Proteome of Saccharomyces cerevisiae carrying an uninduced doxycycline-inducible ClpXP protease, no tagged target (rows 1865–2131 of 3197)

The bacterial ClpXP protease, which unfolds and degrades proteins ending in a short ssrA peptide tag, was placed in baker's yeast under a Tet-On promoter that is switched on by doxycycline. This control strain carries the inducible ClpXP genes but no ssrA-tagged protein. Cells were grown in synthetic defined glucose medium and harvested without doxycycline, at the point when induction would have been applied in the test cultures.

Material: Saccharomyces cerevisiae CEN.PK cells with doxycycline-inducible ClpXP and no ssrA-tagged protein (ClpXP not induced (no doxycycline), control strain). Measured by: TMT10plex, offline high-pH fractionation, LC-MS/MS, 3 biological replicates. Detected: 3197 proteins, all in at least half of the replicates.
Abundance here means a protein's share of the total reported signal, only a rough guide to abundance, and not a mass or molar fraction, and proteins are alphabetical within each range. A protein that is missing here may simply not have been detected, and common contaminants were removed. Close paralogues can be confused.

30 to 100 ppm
gene name	description
ABF1	ARS-binding factor 1
ADA2	SAGA complex subunit ADA2
AEP3	ATPase expression protein 3
AIM34	Altered inheritance of mitochondria protein 34, mitochondrial
AIM9	Altered inheritance of mitochondria protein 9, mitochondrial
AKL1	Serine/threonine-protein kinase AKL1
APL1	AP-2 complex subunit beta
ARL3	ADP-ribosylation factor-like protein 3
ARP9	Actin-like protein ARP9
ASI1	ERAD-associated E3 ubiquitin-protein ligase ASI1
ASP1	L-asparaginase 1
ATG44	Mitofissin
ATO3	Ammonia transport outward protein 3
ATP11	Protein ATP11, mitochondrial
AVT1	Vacuolar amino acid transporter 1
AVT3	Vacuolar amino acid transporter 3
AVT5	Vacuolar amino acid transporter 5
AVT6	Vacuolar amino acid transporter 6
BAP2	Leu/Val/Ile amino-acid permease
BCD1	Box C/D snoRNA protein 1
BEM4	GTPase-GDP dissociation stimulator BEM4
BNI5	Bud neck protein 5
BOS1	Protein transport protein BOS1
BPH1	Beige protein homolog 1
BRL1	Nucleus export protein BRL1
BRO1	Vacuolar-sorting protein BRO1
BSC6	Bypass of stop codon protein 6
BUD16	Putative pyridoxal kinase BUD16
BUD32	EKC/KEOPS complex subunit BUD32
BUD6	Bud site selection protein 6
CAB3	Coenzyme A biosynthesis protein 3
CAF20	Cap-associated protein CAF20
CCC2	Copper-transporting ATPase
CDC14	Tyrosine-protein phosphatase CDC14
CDC21	Thymidylate synthase
CDC9	DNA ligase 1
CIN8	Kinesin-like protein CIN8
CLA4	Serine/threonine-protein kinase CLA4
COG5	Conserved oligomeric Golgi complex subunit 5
COX5A	Cytochrome c oxidase subunit 5A, mitochondrial
CRZ1	Transcriptional regulator CRZ1
CSC1	Calcium permeable stress-gated cation channel 1
CSF1	Protein CSF1
CSG2	Mannosyl phosphorylinositol ceramide synthase regulatory protein CSG2
CUL3	Cullin-3
DAL2	Allantoicase
DAL5	Allantoate permease
DBF2	Cell cycle protein kinase DBF2
DBF20	Serine/threonine-protein kinase DBF20
DDP1	Diphosphoinositol polyphosphate phosphohydrolase DDP1
DPP1	Diacylglycerol pyrophosphate phosphatase 1
DSD1	D-serine dehydratase
DYS1	Deoxyhypusine synthase
ECM3	Protein ECM3
ECT1	Ethanolamine-phosphate cytidylyltransferase
EMC10	Endoplasmic reticulum membrane protein complex subunit 10
EMC5	ER membrane protein complex subunit 5
ENT2	Epsin-2
ERG29	Ergosterol biosynthesis protein 29
ESF2	Pre-rRNA-processing protein ESF2
ETT1	Enhancer of translation termination 1
FKH1	Fork head protein homolog 1
FRQ1	Calcium-binding protein NCS-1
FSH1	Family of serine hydrolases 1
FYV6	Protein FYV6
FYV7	rRNA-processing protein FYV7
GAT1	Transcriptional regulatory protein GAT1
GCD1	Translation initiation factor eIF2B subunit gamma
GEM1	Mitochondrial Rho GTPase 1
GIP3	GLC7-interacting protein 3
GLE1	mRNA export factor GLE1
GLO1	Glyoxalase I
GOS1	Golgi SNAP receptor complex member 1
GPH1	Glycogen phosphorylase
GPI10	GPI mannosyltransferase 3
GPI13	GPI ethanolamine phosphate transferase 3
GPI14	GPI mannosyltransferase 1
GRE2	NADPH-dependent methylglyoxal reductase GRE2
GRX7	Monothiol glutaredoxin-7
GSY2	Glycogen [starch] synthase isoform 2
GYL1	Probable GTPase-activating protein GYL1
HER2	Glutamyl-tRNA(Gln) amidotransferase subunit A, mitochondrial
HOC1	Putative glycosyltransferase HOC1
HPR1	THO complex subunit HPR1
HRB1	Serine/arginine (SR)-type shuttling mRNA binding protein HRB1
HSL1	Probable serine/threonine-protein kinase HSL1
HYM1	Protein HYM1
ICE2	Protein ICE2
IES2	Ino eighty subunit 2
IFM1	Translation initiation factor IF-2, mitochondrial
IRA2	Inhibitory regulator protein IRA2
ISA1	Iron-sulfur assembly protein 1
IST1	Vacuolar protein sorting-associated protein IST1
JEM1	DnaJ-like chaperone JEM1
KAP114	Importin subunit beta-5
KIN4	Serine/threonine-protein kinase KIN4
KTR6	Mannosyltransferase KTR6
LAG2	Cullin-associated NEDD8-dissociated protein 1 homolog
LAS1	Protein LAS1
LCB3	Dihydrosphingosine 1-phosphate phosphatase LCB3
LRP1	Exosome complex protein LRP1
LSM2	LSM complex subunit LSM2
MAG2	E3 ubiquitin-protein ligase MAG2
MAL32	Alpha-glucosidase MAL32
MAM3	Protein MAM3
MAP2	Methionine aminopeptidase 2
MCM4	DNA replication licensing factor MCM4
MDM36	Mitochondrial distribution and morphology protein 36
MDR1	GTPase-activating protein GYP2
MEF1	Elongation factor G, mitochondrial
MGA2	Protein MGA2
MGR3	Mitochondrial inner membrane i-AAA protease supercomplex subunit MGR3
MHT1	Homocysteine S-methyltransferase 1
MIC19	MICOS complex subunit MIC19
MID2	Cell wall integrity sensor MID2
MIX23	Mitochondrial intermembrane space cysteine motif-containing protein MIX23
MNN4	Mannosyltransferase regulator 4
MOB1	DBF2 kinase activator protein MOB1
MRH1	Protein MRH1
MRP13	Small ribosomal subunit protein mS27
MRP2	Small ribosomal subunit protein uS14m
MRPL9	Large ribosomal subunit protein uL3m
MRPS12	Small ribosomal subunit protein uS12m
MRPS28	Small ribosomal subunit protein uS15m
MSD1	Aspartate--tRNA ligase, mitochondrial
MSS51	Protein MSS51, mitochondrial
MTR10	mRNA transport regulator MTR10
MZM1	Mitochondrial zinc maintenance protein 1, mitochondrial
NAF1	H/ACA ribonucleoprotein complex non-core subunit NAF1
NAM2	Leucine--tRNA ligase, mitochondrial
NAS6	Probable 26S proteasome regulatory subunit p28
NAT3	N-terminal acetyltransferase B complex catalytic subunit NAT3
NOP6	Nucleolar protein 6
NRK1	Nicotinamide riboside kinase
NST1	Stress response protein NST1
NUP116	Nucleoporin NUP116/NSP116
NYV1	Vacuolar v-SNARE NYV1
OSM1	Fumarate reductase 2
OTU1	Ubiquitin thioesterase OTU1
PAH1	Phosphatidic acid phosphohydrolase 1
PDP3	NuA3 HAT complex component PDP3
PDR12	ATP-dependent permease PDR12
PEP8	Carboxypeptidase Y-deficient protein 8
PEX12	Peroxisome assembly protein 12
PEX13	Peroxisomal membrane protein PEX13
PEX29	Peroxisomal membrane protein PEX29
PHO85	Cyclin-dependent protein kinase PHO85
PHO87	Inorganic phosphate transporter PHO87
PHS1	Very-long-chain (3R)-3-hydroxyacyl-CoA dehydratase PHS1
PIB2	Glutamine sensor PIB2
PIK1	Phosphatidylinositol 4-kinase PIK1
PIN2	[PSI+] induction protein 2
PKH1	Serine/threonine-protein kinase PKH1
PNP1	Purine nucleoside phosphorylase
POA1	ADP-ribose 1''-phosphate phosphatase
POP1	Ribonucleases P/MRP protein subunit POP1
POP4	RNases MRP/P 32.9 kDa subunit
PRK1	Actin-regulating kinase PRK1
PRP16	Pre-mRNA-splicing factor ATP-dependent RNA helicase PRP16
PSE1	Importin subunit beta-3
PSY2	Serine/threonine-protein phosphatase 4 regulatory subunit 3
PTP3	Tyrosine-protein phosphatase 3
PUN1	Protein PUN1
QCR10	Cytochrome b-c1 complex subunit 10, mitochondrial
RAX2	Bud site selection protein RAX2
RBS1	RNA-binding suppressor of PAS kinase protein 1
RCY1	Recyclin-1
RFX1	RFX-like DNA-binding protein RFX1
RHB1	GTP-binding protein RHB1
RHO2	GTP-binding protein RHO2
RHO3	GTP-binding protein RHO3
RIB2	Bifunctional protein RIB2
RIF1	Telomere length regulator protein RIF1
RIO1	Serine/threonine-protein kinase RIO1
RIP1	Cytochrome b-c1 complex subunit Rieske, mitochondrial
RNY1	Ribonuclease T2-like
ROT2	Glucosidase 2 subunit alpha
RPB8	DNA-directed RNA polymerases I, II, and III subunit RPABC3
RPC17	DNA-directed RNA polymerase III subunit RPC9
RPL36A	Large ribosomal subunit protein eL36A
RPN10	26S proteasome regulatory subunit RPN10
RPN11	Ubiquitin carboxyl-terminal hydrolase RPN11
RPS31	Ubiquitin-ribosomal protein eS31 fusion protein
RQT4	RQC trigger complex subunit RQT4
RSE1	Pre-mRNA-splicing factor RSE1
RSM22	Ribosome assembly protein RSM22, mitochondrial
RTT103	Regulator of Ty1 transposition protein 103
RVS167	Reduced viability upon starvation protein 167
SAK1	SNF1-activating kinase 1
SAL1	Truncated non-functional calcium-binding mitochondrial carrier SAL1-1
SBA1	Co-chaperone protein SBA1
SCM4	Protein SCM4
SEC13	Protein transport protein SEC13
SED5	Integral membrane protein SED5
SFI1	Protein SFI1
SFK1	Protein SFK1
SHP1	UBX domain-containing protein 1
SHR3	Secretory component protein SHR3
SIT4	Serine/threonine-protein phosphatase PP1-1
SKG3	Protein SKG3
SLG1	Protein SLG1
SLU7	Pre-mRNA-splicing factor SLU7
SMY2	Protein SMY2
SNU23	23 kDa U4/U6.U5 small nuclear ribonucleoprotein component
SNX3	Sorting nexin-3
SOK1	Protein SOK1
SOK2	Protein SOK2
SPC42	Spindle pole body component SPC42
SPE2	S-adenosylmethionine decarboxylase proenzyme
SPE4	Spermine synthase SPE4
SSK2	MAP kinase kinase kinase SSK2
STB5	Protein STB5
STE20	Serine/threonine-protein kinase STE20
SUA5	Threonylcarbamoyl-AMP synthase
SWA2	Auxilin-like clathrin uncoating factor SWA2
SWC4	SWR1-complex protein 4
SWP82	SWI/SNF global transcription activator complex subunit SWP82
SWR1	Helicase SWR1
SWS2	Small ribosomal subunit protein uS13m
TAF5	SAGA complex/transcription factor TFIID complex subunit TAF5
TAH11	Cell division cycle protein CDT1
TEA1	TY1 enhancer activator
TED1	Protein TED1
TEX1	Protein TEX1
TFB4	General transcription and DNA repair factor IIH subunit TFB4
TGL3	Triacylglycerol lipase 3
TIF34	Eukaryotic translation initiation factor 3 subunit I
TMA22	Translation machinery-associated protein 22
TOR2	Serine/threonine-protein kinase TOR2
TPK3	cAMP-dependent protein kinase type 3
TRM11	tRNA (guanine(10)-N(2))-methyltransferase
TRP4	Anthranilate phosphoribosyltransferase
TSC10	3-ketodihydrosphingosine reductase TSC10
TYR1	Prephenate dehydrogenase [NADP(+)]
UBC1	Ubiquitin-conjugating enzyme E2 1
UBC7	Ubiquitin-conjugating enzyme E2 7
UBP10	Ubiquitin carboxyl-terminal hydrolase 10
UFO1	Ubiquitin ligase complex F-box protein UFO1
UPF3	Nonsense-mediated mRNA decay protein 3
URA10	Orotate phosphoribosyltransferase 2
VAM3	Syntaxin VAM3
VHC1	Vacuolar cation-chloride cotransporter 1
VMA16	V-type proton ATPase subunit c''
VPS20	Vacuolar protein sorting-associated protein 20
VPS8	Vacuolar protein sorting-associated protein 8
VTC3	Vacuolar transporter chaperone 3 complex subunit 3
WAR1	Weak acid resistance protein 1
WHI2	Growth regulation protein
YAP1801	Clathrin coat assembly protein AP180A
YBR137W	UPF0303 protein YBR137W
YDL124W	NADPH-dependent alpha-keto amide reductase
YDR131C	F-box protein YDR131C
YET3	Endoplasmic reticulum transmembrane protein 3
YGL114W	Putative oligopeptide transporter YGL114W
YHR045W	Putative uncharacterized protein YHR045W
YJL213W	Uncharacterized protein YJL213W
YKL023W	Uncharacterized protein YKL023W
YKL063C	Uncharacterized protein YKL063C
YKR070W	Mitochondrial hydrolase YKR070W
YLR001C	FAS1 domain-containing protein YLR001C
YMD8	Putative nucleotide-sugar transporter YMD8
YME1	Mitochondrial inner membrane i-AAA protease supercomplex subunit YME1
YML096W	Asparagine synthetase domain-containing protein YML096W
YOR289W	Uncharacterized protein YOR289W
YOR385W	Uncharacterized protein YOR385W
YPL245W	Uncharacterized protein YPL245W
YTM1	Ribosome biogenesis protein YTM1